EDEM3 alpha-1,2-Mannosidase, Sus scrofa [A0A287B6H4]

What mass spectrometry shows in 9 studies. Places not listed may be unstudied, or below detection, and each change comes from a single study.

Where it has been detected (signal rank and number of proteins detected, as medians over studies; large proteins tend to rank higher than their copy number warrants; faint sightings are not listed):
• anterior pituitary cells [rank 1800 of 6400 (1 study)]
• pancreas [rank 2700 of 6500 (2 studies, 1700 to 3600)]
• endometrium [rank 2400 of 5100 (1 study)]
• granulosa cells [rank 2300 of 3700 (2 studies, 1900 to 2700)]
• pituitary gland [rank 4000 of 6400 (1 study)]
• pancreatic ductal organoids [rank 4900 of 8300 (1 study)]

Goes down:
• backfat of Ningxiang barrow pigs | 240 days vs 60 days of age | 1.4x (n=3)